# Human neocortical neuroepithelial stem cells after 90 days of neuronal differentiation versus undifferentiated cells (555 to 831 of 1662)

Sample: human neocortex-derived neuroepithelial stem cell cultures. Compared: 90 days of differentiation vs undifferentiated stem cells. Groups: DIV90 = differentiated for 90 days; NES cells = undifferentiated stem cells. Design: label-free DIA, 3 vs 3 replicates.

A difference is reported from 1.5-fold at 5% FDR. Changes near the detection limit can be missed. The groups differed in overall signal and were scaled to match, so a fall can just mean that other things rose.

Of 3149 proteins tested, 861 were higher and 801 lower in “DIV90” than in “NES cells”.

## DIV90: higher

| gene | protein id | protein name | fold change | replicates agreeing | q |
| --- | --- | --- | --- | --- | --- |
| GALM | Q96C23 | Galactose mutarotase | 3.8x | 3/3 | 5e-05 |
| MTPAP | Q9NVV4 | Poly(A) RNA polymerase, mitochondrial | 3.8x | 3/3 | 0.01 |
| CLASP2 | O75122 | CLIP-associating protein 2 | 3.8x | 3/3 | 9e-05 |
| SCARB2 | Q14108 | Lysosome membrane protein 2 | 3.8x | 3/3 | 0.0003 |
| ABCB6 | Q9NP58 | ATP-binding cassette sub-family B member 6 | 3.8x | 3/3 | 0.0001 |
| SLC25A20 | O43772 | Mitochondrial carnitine/acylcarnitine carrier protein | 3.8x | 3/3 | 8e-05 |
| ANKFY1 | Q9P2R3 | Rabankyrin-5 | 3.8x | 3/3 | 0.0003 |
| HIBADH | P31937 | 3-hydroxyisobutyrate dehydrogenase, mitochondrial | 3.7x | 3/3 | 2e-05 |
| PTGFRN | Q9P2B2 | Prostaglandin F2 receptor negative regulator | 3.7x | 3/3 | 3e-05 |
| BCS1L | Q9Y276 | Mitochondrial chaperone BCS1 | 3.7x | 3/3 | 0.002 |
| BCKDK | O14874 | Branched-chain alpha-ketoacid dehydrogenase kinase | 3.7x | 3/3 | 0.001 |
| PARD6B | Q9BYG5 | Partitioning defective 6 homolog beta | 3.7x | 3/3 | 0.002 |
| MFN2 | O95140 | Mitofusin-2 | 3.7x | 3/3 | 0.002 |
| LAMP1 | P11279 | Lysosome-associated membrane glycoprotein 1 | 3.7x | 3/3 | 0.0002 |
| RAB23 | Q9ULC3 | Ras-related protein Rab-23 | 3.7x | 3/3 | 0.0009 |
| SLC25A11 | Q02978 | Mitochondrial 2-oxoglutarate/malate carrier protein | 3.7x | 3/3 | 0.001 |
| TMEM126A | Q9H061 | Transmembrane protein 126A | 3.7x | 3/3 | 0.0001 |
| GCSH | P23434 | Glycine cleavage system H protein, mitochondrial | 3.7x | 3/3 | 0.008 |
| ATP1B1 | P05026 | Sodium/potassium-transporting ATPase subunit beta-1 | 3.7x | 3/3 | 9e-05 |
| RBKS | Q9H477 | Ribokinase | 3.6x | 3/3 | 0.01 |
| MAIP1 | Q8WWC4 | m-AAA protease-interacting protein 1, mitochondrial | 3.6x | 2/2 | 0.03 |
| MBOAT7 | Q96N66 | Membrane-bound acylglycerophosphatidylinositol O-acyltransferase MBOAT7 | 3.6x | 3/3 | 9e-05 |
| DTX3 | Q8N9I9 | Probable E3 ubiquitin-protein ligase DTX3 | 3.6x | 3/3 | 0.006 |
| ABCB7 | O75027 | Iron-sulfur clusters transporter ABCB7, mitochondrial | 3.6x | 3/3 | 0.0002 |
| GAP43 | P17677 | Neuromodulin | 3.6x | 3/3 | 0.001 |
| SUMF2 | Q8NBJ7 | Inactive C-alpha-formylglycine-generating enzyme 2 | 3.6x | 3/3 | 0.0003 |
| APP | P05067 | Amyloid-beta precursor protein | 3.6x | 3/3 | 0.0001 |
| BRAP | Q7Z569 | BRCA1-associated protein | 3.6x | 3/3 | 0.02 |
| VPS41 | P49754 | Vacuolar protein sorting-associated protein 41 homolog | 3.6x | 3/3 | 0.005 |
| GNB4 | Q9HAV0 | Guanine nucleotide-binding protein subunit beta-4 | 3.6x | 3/3 | 0.0003 |
| ACO2 | Q99798 | Aconitate hydratase, mitochondrial | 3.6x | 3/3 | 0.0001 |
| NNT | Q13423 | NAD(P) transhydrogenase, mitochondrial | 3.6x | 3/3 | 8e-05 |
| PCYOX1 | Q9UHG3 | Prenylcysteine oxidase 1 | 3.6x | 3/3 | 2e-05 |
| EPPK1 | P58107 | Epiplakin | 3.6x | 3/3 | 0.0006 |
| BPHL | Q86WA6 | Serine hydrolase BPHL | 3.6x | 3/3 | 0.0008 |
| SPR | P35270 | Sepiapterin reductase | 3.6x | 3/3 | 0.0004 |
| GHITM | Q9H3K2 | Growth hormone-inducible transmembrane protein | 3.5x | 3/3 | 0.002 |
| PCCB | P05166 | Propionyl-CoA carboxylase beta chain, mitochondrial | 3.5x | 3/3 | 0.0002 |
| ALDOC | P09972 | Fructose-bisphosphate aldolase C | 3.5x | 3/3 | 0.001 |
| PPP3CA | Q08209 | Protein phosphatase 3 catalytic subunit alpha | 3.5x | 3/3 | 0.0001 |
| GATD3 | P0DPI2 | Glutamine amidotransferase-like class 1 domain-containing protein 3, mitochondrial | 3.5x | 3/3 | 7e-05 |
| OSGEP | Q9NPF4 | tRNA N6-adenosine threonylcarbamoyltransferase | 3.5x | 3/3 | 0.0003 |
| FHL1 | Q13642 | Four and a half LIM domains protein 1 | 3.5x | 3/3 | 0.0001 |
| DNAJB4 | Q9UDY4 | DnaJ homolog subfamily B member 4 | 3.5x | 3/3 | 0.004 |
| GSTM2 | P28161 | Glutathione S-transferase Mu 2 | 3.5x | 3/3 | 0.0003 |
| ECHS1 | P30084 | Enoyl-CoA hydratase, mitochondrial | 3.5x | 3/3 | 4e-05 |
| COL8A1 | P27658 | Collagen alpha-1(VIII) chain | 3.5x | 3/3 | 0.001 |
| MTCH1 | Q9NZJ7 | Mitochondrial carrier homolog 1 | 3.5x | 3/3 | 9e-05 |
| HK2 | P52789 | Hexokinase-2 | 3.5x | 3/3 | 6e-05 |
| TRIM25 | Q14258 | E3 ubiquitin/ISG15 ligase TRIM25 | 3.4x | 3/3 | 8e-05 |
| LIN7A | O14910 | Protein lin-7 homolog A | 3.4x | 3/3 | 0.002 |
| CMBL | Q96DG6 | Carboxymethylenebutenolidase homolog | 3.4x | 3/3 | 5e-05 |
| MANBA | O00462 | Beta-mannosidase | 3.4x | 3/3 | 0.0001 |
| UBXN6 | Q9BZV1 | UBX domain-containing protein 6 | 3.4x | 3/3 | 0.0001 |
| TIMMDC1 | Q9NPL8 | Complex I assembly factor TIMMDC1, mitochondrial | 3.4x | 3/3 | 0.008 |
| RRAGC | Q9HB90 | Ras-related GTP-binding protein C | 3.4x | 3/3 | 0.0002 |
| KATNB1 | Q9BVA0 | Katanin p80 WD40 repeat-containing subunit B1 | 3.4x | 3/3 | 0.02 |
| HADHA | P40939 | Trifunctional enzyme subunit alpha, mitochondrial | 3.4x | 3/3 | 5e-05 |
| FAM120C | Q9NX05 | Constitutive coactivator of PPAR-gamma-like protein 2 | 3.4x | 3/3 | 8e-05 |
| NME7 | Q9Y5B8 | Nucleoside diphosphate kinase homolog 7 | 3.4x | 3/3 | 0.0001 |
| PSPH | P78330 | Phosphoserine phosphatase | 3.4x | 3/3 | 0.01 |
| ECI1 | P42126 | Enoyl-CoA delta isomerase 1, mitochondrial | 3.3x | 3/3 | 0.004 |
| GSN | P06396 | Gelsolin | 3.3x | 3/3 | 0.0004 |
| DHRS1 | Q96LJ7 | Dehydrogenase/reductase SDR family member 1 | 3.3x | 3/3 | 8e-05 |
| SCCPDH | Q8NBX0 | Saccharopine dehydrogenase-like oxidoreductase | 3.3x | 3/3 | 6e-05 |
| SLC44A2 | Q8IWA5 | Choline transporter-like protein 2 | 3.3x | 3/3 | 0.0009 |
| SARS2 | Q9NP81 | Serine--tRNA ligase, mitochondrial | 3.3x | 3/3 | 0.02 |
| ATP6V0A1 | Q93050 | V-type proton ATPase 116 kDa subunit a 1 | 3.3x | 3/3 | 0.0003 |
| PANK2 | Q9BZ23 | Pantothenate kinase 2, mitochondrial | 3.3x | 3/3 | 0.003 |
| INPP5A | Q14642 | Inositol polyphosphate-5-phosphatase A | 3.3x | 3/3 | 0.0005 |
| AGTRAP | Q6RW13 | Type-1 angiotensin II receptor-associated protein | 3.2x | 3/3 | 0.0006 |
| IDH3G | P51553 | Isocitrate dehydrogenase [NAD] subunit gamma, mitochondrial | 3.2x | 3/3 | 0.001 |
| PLEC | Q15149 | Plectin | 3.2x | 3/3 | 7e-05 |
| RP2 | O75695 | Protein XRP2 | 3.2x | 3/3 | 7e-05 |
| AGPAT5 | Q9NUQ2 | 1-acyl-sn-glycerol-3-phosphate acyltransferase epsilon | 3.2x | 3/3 | 6e-05 |
| PRAF2 | O60831 | PRA1 family protein 2 | 3.2x | 3/3 | 0.0001 |
| COASY | Q13057 | Bifunctional coenzyme A synthase | 3.2x | 3/3 | 6e-05 |
| ALDH7A1 | P49419 | Alpha-aminoadipic semialdehyde dehydrogenase | 3.2x | 3/3 | 0.002 |
| RBBP9 | O75884 | Serine hydrolase RBBP9 | 3.2x | 3/3 | 0.002 |
| PLEKHA7 | Q6IQ23 | Pleckstrin homology domain-containing family A member 7 | 3.2x | 3/3 | 0.008 |
| LONP1 | P36776 | Lon protease homolog, mitochondrial | 3.2x | 3/3 | 8e-05 |
| DNAAF5 | Q86Y56 | Dynein axonemal assembly factor 5 | 3.2x | 3/3 | 0.0005 |
| HMGCL | P35914 | Hydroxymethylglutaryl-CoA lyase, mitochondrial | 3.2x | 3/3 | 0.0001 |
| TSNAX | Q99598 | Translin-associated protein X | 3.2x | 3/3 | 0.005 |
| PMPCA | Q10713 | Mitochondrial-processing peptidase subunit alpha | 3.2x | 3/3 | 0.02 |
| IARS2 | Q9NSE4 | Isoleucine--tRNA ligase, mitochondrial | 3.2x | 3/3 | 9e-05 |
| DNASE2 | O00115 | Deoxyribonuclease-2-alpha | 3.2x | 3/3 | 0.0002 |
| FTH1 | P02794 | Ferritin heavy chain | 3.2x | 3/3 | 0.0002 |
| TST | Q16762 | Thiosulfate sulfurtransferase | 3.1x | 3/3 | 0.0003 |
| PRMT2 | P55345 | Protein arginine N-methyltransferase 2 | 3.1x | 3/3 | 0.0007 |
| ARHGAP12 | Q8IWW6 | Rho GTPase-activating protein 12 | 3.1x | 3/3 | 0.005 |
| PLCD3 | Q8N3E9 | 1-phosphatidylinositol 4,5-bisphosphate phosphodiesterase delta-3 | 3.1x | 3/3 | 0.006 |
| SDSL | Q96GA7 | Serine dehydratase-like | 3.1x | 3/3 | 0.0008 |
| PIR | O00625 | Pirin | 3.1x | 3/3 | 7e-05 |
| C2CD5 | Q86YS7 | C2 domain-containing protein 5 | 3.1x | 3/3 | 0.01 |
| SPECC1 | Q5M775 | Cytospin-B | 3.1x | 2/2 | 0.009 |
| GLUD1 | P00367 | Glutamate dehydrogenase 1, mitochondrial | 3.1x | 3/3 | 0.0006 |
| ALDH2 | P05091 | Aldehyde dehydrogenase, mitochondrial | 3.1x | 3/3 | 0.0002 |
| TMX4 | Q9H1E5 | Thioredoxin-related transmembrane protein 4 | 3.1x | 3/3 | 0.001 |
| ITGB8 | P26012 | Integrin beta-8 | 3.1x | 3/3 | 0.009 |
| FBXL20 | Q96IG2 | F-box/LRR-repeat protein 20 | 3.1x | 3/3 | 0.001 |
| MTX3 | Q5HYI7 | Metaxin-3 | 3.1x | 3/3 | 0.0007 |
| ACADVL | P49748 | Very long-chain specific acyl-CoA dehydrogenase, mitochondrial | 3.1x | 3/3 | 0.0001 |
| SLC12A9 | Q9BXP2 | Solute carrier family 12 member 9 | 3.1x | 3/3 | 0.05 |
| UNC119B | A6NIH7 | Protein unc-119 homolog B | 3.1x | 3/3 | 0.004 |
| IDH3A | P50213 | Isocitrate dehydrogenase [NAD] subunit alpha, mitochondrial | 3.1x | 3/3 | 8e-05 |
| NFIB | O00712 | Nuclear factor 1 B-type | 3.1x | 3/3 | 0.04 |
| PDPR | Q8NCN5 | Pyruvate dehydrogenase phosphatase regulatory subunit, mitochondrial | 3.1x | 3/3 | 0.0001 |
| YES1 | P07947 | Tyrosine-protein kinase Yes | 3x | 3/3 | 0.009 |
| RDH14 | Q9HBH5 | Retinol dehydrogenase 14 | 3x | 3/3 | 8e-05 |
| TRIM2 | Q9C040 | Tripartite motif-containing protein 2 | 3x | 3/3 | 0.007 |
| FECH | P22830 | Ferrochelatase, mitochondrial | 3x | 3/3 | 0.001 |
| HS1BP3 | Q53T59 | HCLS1-binding protein 3 | 3x | 3/3 | 0.02 |
| GBA1 | P04062 | Lysosomal acid glucosylceramidase | 3x | 3/3 | 0.0002 |
| SCLY | Q96I15 | Selenocysteine lyase | 3x | 3/3 | 0.04 |
| CTSA | P10619 | Lysosomal protective protein | 3x | 3/3 | 0.0002 |
| DARS2 | Q6PI48 | Aspartate--tRNA ligase, mitochondrial | 3x | 3/3 | 5e-05 |
| DLST | P36957 | Dihydrolipoyllysine-residue succinyltransferase component of 2-oxoglutarate dehydrogenase complex, mitochondrial | 3x | 3/3 | 0.0002 |
| CACNA2D1 | P54289 | Voltage-dependent calcium channel subunit alpha-2/delta-1 | 3x | 3/3 | 0.0008 |
| TTC38 | Q5R3I4 | Tetratricopeptide repeat protein 38 | 3x | 3/3 | 0.003 |
| SLC25A13 | Q9UJS0 | Electrogenic aspartate/glutamate antiporter SLC25A13, mitochondrial | 3x | 3/3 | 0.0002 |
| GNAQ | P50148 | Guanine nucleotide-binding protein G(q) subunit alpha | 3x | 3/3 | 0.004 |
| FUNDC2 | Q9BWH2 | FUN14 domain-containing protein 2 | 3x | 3/3 | 6e-05 |
| HSPE1 | P61604 | 10 kDa heat shock protein, mitochondrial | 3x | 3/3 | 0.0004 |
| FKBP15 | Q5T1M5 | FK506-binding protein 15 | 3x | 3/3 | 0.03 |
| TMLHE | Q9NVH6 | Trimethyllysine dioxygenase, mitochondrial | 2.9x | 3/3 | 0.001 |
| TARS2 | Q9BW92 | Threonine--tRNA ligase, mitochondrial | 2.9x | 3/3 | 0.002 |
| SCAMP1 | O15126 | Secretory carrier-associated membrane protein 1 | 2.9x | 3/3 | 0.001 |
| MICOS10 | Q5TGZ0 | MICOS complex subunit MIC10 | 2.9x | 3/3 | 0.0006 |
| B4GAT1 | O43505 | Beta-1,4-glucuronyltransferase 1 | 2.9x | 3/3 | 0.0002 |
| LRPAP1 | P30533 | Alpha-2-macroglobulin receptor-associated protein | 2.9x | 3/3 | 0.05 |
| ALDH1A1 | P00352 | Aldehyde dehydrogenase 1A1 | 2.9x | 3/3 | 0.0001 |
| KIDINS220 | Q9ULH0 | Kinase D-interacting substrate of 220 kDa | 2.9x | 3/3 | 0.005 |
| MAP2 | P11137 | Microtubule-associated protein 2 | 2.9x | 3/3 | 0.001 |
| TMEM205 | Q6UW68 | Transmembrane protein 205 | 2.9x | 3/3 | 0.006 |
| MAPRE3 | Q9UPY8 | Microtubule-associated protein RP/EB family member 3 | 2.9x | 3/3 | 0.01 |
| OXA1L | Q15070 | Mitochondrial inner membrane protein OXA1L | 2.9x | 3/3 | 0.01 |
| ECH1 | Q13011 | Delta(3,5)-Delta(2,4)-dienoyl-CoA isomerase, mitochondrial | 2.9x | 3/3 | 0.0001 |
| MAP1A | P78559 | Microtubule-associated protein 1A | 2.9x | 3/3 | 0.0006 |

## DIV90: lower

| gene | protein id | description | fold change | replicates agreeing | q |
| --- | --- | --- | --- | --- | --- |
| MTHFD1L | Q6UB35 | Monofunctional C1-tetrahydrofolate synthase, mitochondrial | 2.8x | 3/3 | 0.002 |
| NME2 | P22392 | Nucleoside diphosphate kinase B | 2.8x | 3/3 | 0.002 |
| ADAM9 | Q13443 | Disintegrin and metalloproteinase domain-containing protein 9 | 2.8x | 3/3 | 0.0002 |
| PABPC4 | Q13310 | Polyadenylate-binding protein 4 | 2.8x | 3/3 | 0.002 |
| VAV2 | P52735 | Guanine nucleotide exchange factor VAV2 | 2.8x | 3/3 | 0.04 |
| SLC25A6 | P12236 | ADP/ATP translocase 3 | 2.8x | 3/3 | 9e-05 |
| LGALS1 | P09382 | Galectin-1 | 2.7x | 3/3 | 0.0002 |
| ECPAS | Q5VYK3 | Proteasome adapter and scaffold protein ECM29 | 2.7x | 3/3 | 0.007 |
| TXNDC5 | Q8NBS9 | Thioredoxin domain-containing protein 5 | 2.7x | 3/3 | 0.0001 |
| PDXDC2P | Q6P474 | Putative pyridoxal-dependent decarboxylase domain-containing protein 2 | 2.7x | 3/3 | 0.02 |
| TTLL12 | Q14166 | Tubulin--tyrosine ligase-like protein 12 | 2.7x | 3/3 | 0.0003 |
| SGTB | Q96EQ0 | Small glutamine-rich tetratricopeptide repeat-containing protein beta | 2.7x | 3/3 | 0.002 |
| MTA1 | Q13330 | Metastasis-associated protein MTA1 | 2.7x | 3/3 | 0.05 |
| NES | P48681 | Nestin | 2.7x | 3/3 | 0.0002 |
| RFC4 | P35249 | Replication factor C subunit 4 | 2.7x | 3/3 | 0.0002 |
| MANF | P55145 | Mesencephalic astrocyte-derived neurotrophic factor | 2.7x | 3/3 | 0.001 |
| PAICS | P22234 | Bifunctional phosphoribosylaminoimidazole carboxylase/phosphoribosylaminoimidazole succinocarboxamide synthetase | 2.7x | 3/3 | 5e-05 |
| CD151 | P48509 | CD151 antigen | 2.7x | 3/3 | 0.001 |
| EEF2 | P13639 | Elongation factor 2 | 2.7x | 3/3 | 0.0001 |
| NACA | E9PAV3 | Nascent polypeptide-associated complex subunit alpha, muscle-specific form | 2.7x | 3/3 | 0.0002 |
| FUS | P35637 | RNA-binding protein FUS | 2.7x | 3/3 | 0.002 |
| RPS6KA2 | Q15349 | Ribosomal protein S6 kinase alpha-2 | 2.7x | 3/3 | 0.002 |
| LMNB1 | P20700 | Lamin-B1 | 2.7x | 3/3 | 0.0005 |
| RPS19 | P39019 | Small ribosomal subunit protein eS19 | 2.7x | 3/3 | 0.0002 |
| NXF1 | Q9UBU9 | Nuclear RNA export factor 1 | 2.6x | 3/3 | 0.0008 |
| BOLA2 | Q9H3K6 | BolA-like protein 2 | 2.6x | 3/3 | 0.003 |
| MAP4K5 | Q9Y4K4 | Mitogen-activated protein kinase kinase kinase kinase 5 | 2.6x | 3/3 | 0.03 |
| VAMP3 | Q15836 | Vesicle-associated membrane protein 3 | 2.6x | 3/3 | 0.01 |
| FAF2 | Q96CS3 | FAS-associated factor 2 | 2.6x | 3/3 | 0.003 |
| EIF2B5 | Q13144 | Translation initiation factor eIF2B subunit epsilon | 2.6x | 3/3 | 0.003 |
| FKBP10 | Q96AY3 | Peptidyl-prolyl cis-trans isomerase FKBP10 | 2.6x | 3/3 | 0.002 |
| ASF1A | Q9Y294 | Histone chaperone ASF1A | 2.6x | 3/3 | 0.001 |
| COPZ1 | P61923 | Coatomer subunit zeta-1 | 2.6x | 3/3 | 0.0009 |
| EBNA1BP2 | Q99848 | Probable rRNA-processing protein EBP2 | 2.6x | 3/3 | 0.009 |
| SEC16A | O15027 | Protein transport protein Sec16A | 2.6x | 3/3 | 0.001 |
| TLN1 | Q9Y490 | Talin-1 | 2.6x | 3/3 | 9e-05 |
| GTPBP4 | Q9BZE4 | GTP-binding protein 4 | 2.6x | 3/3 | 0.0003 |
| FAHD1 | Q6P587 | Oxaloacetate tautomerase FAHD1, mitochondrial | 2.6x | 2/2 | 0.04 |
| GFPT2 | O94808 | Glutamine--fructose-6-phosphate aminotransferase [isomerizing] 2 | 2.6x | 3/3 | 0.0004 |
| SYNGR2 | O43760 | Synaptogyrin-2 | 2.6x | 3/3 | 0.0001 |
| VASP | P50552 | Vasodilator-stimulated phosphoprotein | 2.6x | 3/3 | 0.009 |
| RPL6 | Q02878 | Large ribosomal subunit protein eL6 | 2.6x | 3/3 | 0.0002 |
| PDXDC1 | Q6P996 | Pyridoxal-dependent decarboxylase domain-containing protein 1 | 2.6x | 3/3 | 0.01 |
| RPL38 | P63173 | Large ribosomal subunit protein eL38 | 2.6x | 3/3 | 0.003 |
| DEK | P35659 | Protein DEK | 2.6x | 3/3 | 0.01 |
| CNBP | P62633 | CCHC-type zinc finger nucleic acid binding protein | 2.5x | 3/3 | 0.003 |
| HSP90B1 | P14625 | Endoplasmin | 2.5x | 3/3 | 0.002 |
| UBE2K | P61086 | Ubiquitin-conjugating enzyme E2 K | 2.5x | 3/3 | 0.001 |
| PCBP1 | Q15365 | Poly(rC)-binding protein 1 | 2.5x | 3/3 | 0.0002 |
| RPSA | P08865 | Small ribosomal subunit protein uS2 | 2.5x | 3/3 | 0.0001 |
| PRRC2C | Q9Y520 | Protein PRRC2C | 2.5x | 3/3 | 0.02 |
| PA2G4 | Q9UQ80 | Proliferation-associated protein 2G4 | 2.5x | 3/3 | 0.0003 |
| CLIC4 | Q9Y696 | Chloride intracellular channel protein 4 | 2.5x | 3/3 | 0.005 |
| GALNT2 | Q10471 | Polypeptide N-acetylgalactosaminyltransferase 2 | 2.5x | 3/3 | 8e-05 |
| ACSL4 | O60488 | Long-chain-fatty-acid--CoA ligase 4 | 2.5x | 3/3 | 0.0004 |
| RPS27 | P42677 | Small ribosomal subunit protein eS27 | 2.5x | 3/3 | 0.0002 |
| RPL4 | P36578 | Large ribosomal subunit protein uL4 | 2.5x | 3/3 | 0.003 |
| RANGAP1 | P46060 | Ran GTPase-activating protein 1 | 2.5x | 3/3 | 0.0001 |
| ATP6V1G1 | O75348 | V-type proton ATPase subunit G 1 | 2.5x | 3/3 | 0.02 |
| ZNF428 | Q96B54 | Zinc finger protein 428 | 2.5x | 2/2 | 0.002 |
| NECTIN2 | Q92692 | Nectin-2 | 2.5x | 3/3 | 0.0004 |
| CWF19L1 | Q69YN2 | CWF19-like protein 1 | 2.5x | 3/3 | 0.005 |
| RPL18 | Q07020 | Large ribosomal subunit protein eL18 | 2.5x | 3/3 | 0.0003 |
| CHERP | Q8IWX8 | Calcium homeostasis endoplasmic reticulum protein | 2.5x | 3/3 | 0.004 |
| ARPC5 | O15511 | Actin-related protein 2/3 complex subunit 5 | 2.5x | 3/3 | 0.0002 |
| TLN2 | Q9Y4G6 | Talin-2 | 2.5x | 3/3 | 0.0009 |
| ARF3 | P61204 | ADP-ribosylation factor 3 | 2.5x | 3/3 | 0.009 |
| CBFB | Q13951 | Core-binding factor subunit beta | 2.5x | 3/3 | 0.001 |
| IRGQ | Q8WZA9 | Immunity-related GTPase family Q protein | 2.5x | 3/3 | 0.0002 |
| DRG1 | Q9Y295 | Developmentally-regulated GTP-binding protein 1 | 2.5x | 3/3 | 0.02 |
| MAP2K1 | Q02750 | Dual specificity mitogen-activated protein kinase kinase 1 | 2.5x | 3/3 | 0.0005 |
| ACSL3 | O95573 | Fatty acid CoA ligase Acsl3 | 2.5x | 3/3 | 0.0009 |
| PPP1CA | P62136 | Serine/threonine-protein phosphatase PP1-alpha catalytic subunit | 2.5x | 3/3 | 0.0002 |
| NXN | Q6DKJ4 | Nucleoredoxin | 2.5x | 3/3 | 0.0003 |
| SUPT16H | Q9Y5B9 | FACT complex subunit SPT16 | 2.5x | 3/3 | 0.0004 |
| MRPL1 | Q9BYD6 | Large ribosomal subunit protein uL1m | 2.4x | 3/3 | 0.003 |
| ITGA7 | Q13683 | Integrin alpha-7 | 2.4x | 3/3 | 0.01 |
| STRN3 | Q13033 | Striatin-3 | 2.4x | 3/3 | 0.0009 |
| YWHAH | Q04917 | 14-3-3 protein eta | 2.4x | 3/3 | 0.006 |
| RPL15 | P61313 | Large ribosomal subunit protein eL15 | 2.4x | 3/3 | 0.001 |
| COLGALT1 | Q8NBJ5 | Procollagen galactosyltransferase 1 | 2.4x | 3/3 | 0.0002 |
| NUP210 | Q8TEM1 | Nuclear pore membrane glycoprotein 210 | 2.4x | 3/3 | 0.0003 |
| CFL1 | P23528 | Cofilin-1 | 2.4x | 3/3 | 0.0004 |
| RPL23 | P62829 | Large ribosomal subunit protein uL14 | 2.4x | 3/3 | 0.002 |
| SRP72 | O76094 | Signal recognition particle subunit SRP72 | 2.4x | 3/3 | 0.006 |
| IGF2R | P11717 | Cation-independent mannose-6-phosphate receptor | 2.4x | 3/3 | 0.0002 |
| NSDHL | Q15738 | Sterol-4-alpha-carboxylate 3-dehydrogenase, decarboxylating | 2.4x | 3/3 | 0.003 |
| EIF3H | O15372 | Eukaryotic translation initiation factor 3 subunit H | 2.4x | 3/3 | 0.002 |
| RANBP6 | O60518 | Ran-binding protein 6 | 2.4x | 3/3 | 0.008 |
| COPS4 | Q9BT78 | COP9 signalosome complex subunit 4 | 2.4x | 3/3 | 0.002 |
| GTF2F1 | P35269 | General transcription factor IIF subunit 1 | 2.4x | 3/3 | 0.01 |
| COPE | O14579 | Coatomer subunit epsilon | 2.4x | 3/3 | 0.002 |
| U2SURP | O15042 | U2 snRNP-associated SURP motif-containing protein | 2.4x | 3/3 | 0.001 |
| UBE2I | P63279 | SUMO-conjugating enzyme UBC9 | 2.4x | 3/3 | 0.01 |
| PITPNB | P48739 | Phosphatidylinositol transfer protein beta isoform | 2.4x | 3/3 | 0.001 |
| CYP51A1 | Q16850 | Lanosterol 14-alpha demethylase | 2.4x | 3/3 | 0.0004 |
| KLC1 | Q07866 | Kinesin light chain 1 | 2.4x | 3/3 | 0.002 |
| FAM114A1 | Q8IWE2 | Protein NOXP20 | 2.3x | 3/3 | 0.002 |
| IPO9 | Q96P70 | Importin-9 | 2.3x | 3/3 | 0.002 |
| YBX3 | P16989 | Y-box-binding protein 3 | 2.3x | 3/3 | 0.002 |
| AFDN | P55196 | Afadin | 2.3x | 3/3 | 0.007 |
| RPS16 | P62249 | Small ribosomal subunit protein uS9 | 2.3x | 3/3 | 0.0001 |
| FLNC | Q14315 | Filamin-C | 2.3x | 3/3 | 0.003 |
| ACOT7 | O00154 | Cytosolic acyl coenzyme A thioester hydrolase | 2.3x | 3/3 | 0.004 |
| NTMT1 | Q9BV86 | N-terminal Xaa-Pro-Lys N-methyltransferase 1 | 2.3x | 3/3 | 0.001 |
| EML4 | Q9HC35 | Echinoderm microtubule-associated protein-like 4 | 2.3x | 3/3 | 0.0004 |
| BLVRA | P53004 | Biliverdin reductase A | 2.3x | 3/3 | 0.003 |
| SRSF10 | O75494 | Serine/arginine-rich splicing factor 10 | 2.3x | 3/3 | 0.003 |
| ADSS2 | P30520 | Adenylosuccinate synthetase isozyme 2 | 2.3x | 3/3 | 0.004 |
| MAGED1 | Q9Y5V3 | Melanoma-associated antigen D1 | 2.3x | 3/3 | 0.001 |
| EDF1 | O60869 | Endothelial differentiation-related factor 1 | 2.3x | 3/3 | 0.01 |
| RPS28 | P62857 | Small ribosomal subunit protein eS28 | 2.3x | 3/3 | 0.04 |
| EPB41L2 | O43491 | Band 4.1-like protein 2 | 2.3x | 3/3 | 0.001 |
| RPS11 | P62280 | Small ribosomal subunit protein uS17 | 2.3x | 3/3 | 0.0009 |
| INF2 | Q27J81 | Inverted formin-2 | 2.3x | 3/3 | 0.004 |
| TXLNA | P40222 | Alpha-taxilin | 2.3x | 3/3 | 0.003 |
| NUFIP2 | Q7Z417 | FMR1-interacting protein NUFIP2 | 2.3x | 3/3 | 0.002 |
| DNAJB1 | P25685 | DnaJ homolog subfamily B member 1 | 2.3x | 3/3 | 0.001 |
| TPD52L2 | O43399 | Tumor protein D54 | 2.3x | 3/3 | 0.002 |
| CYRIB | Q9NUQ9 | CYFIP-related Rac1 interactor B | 2.3x | 3/3 | 0.002 |
| RPL34 | P49207 | Large ribosomal subunit protein eL34 | 2.3x | 3/3 | 0.004 |
| LASP1 | Q14847 | LIM and SH3 domain protein 1 | 2.3x | 3/3 | 0.01 |
| CSRP1 | P21291 | Cysteine and glycine-rich protein 1 | 2.2x | 3/3 | 0.0003 |
| ARFGAP3 | Q9NP61 | ADP-ribosylation factor GTPase-activating protein 3 | 2.2x | 3/3 | 0.02 |
| MYOF | Q9NZM1 | Myoferlin | 2.2x | 3/3 | 0.0003 |
| KLC2 | Q9H0B6 | Kinesin light chain 2 | 2.2x | 3/3 | 0.01 |
| SARNP | P82979 | SAP domain-containing ribonucleoprotein | 2.2x | 3/3 | 0.0003 |
| PLP2 | Q04941 | Proteolipid protein 2 | 2.2x | 3/3 | 0.0006 |
| RAB34 | Q9BZG1 | Ras-related protein Rab-34 | 2.2x | 2/2 | 0.04 |
| EML1 | O00423 | Echinoderm microtubule-associated protein-like 1 | 2.2x | 3/3 | 0.0003 |
| RPS7 | P62081 | Small ribosomal subunit protein eS7 | 2.2x | 3/3 | 0.0003 |
| LSM8 | O95777 | U6 snRNA-associated Sm-like protein LSm8 | 2.2x | 3/3 | 0.001 |
| SLC35B2 | Q8TB61 | Adenosine 3'-phospho 5'-phosphosulfate transporter 1 | 2.2x | 3/3 | 0.002 |
| TRO | Q12816 | Trophinin | 2.2x | 3/3 | 0.002 |
| COTL1 | Q14019 | Coactosin-like protein | 2.2x | 3/3 | 0.0002 |
| VARS1 | P26640 | Valine--tRNA ligase | 2.2x | 3/3 | 0.0002 |
| PABPC1L | Q4VXU2 | Polyadenylate-binding protein 1-like | 2.2x | 3/3 | 0.0002 |
| ARHGDIA | P52565 | Rho GDP-dissociation inhibitor 1 | 2.2x | 3/3 | 0.0006 |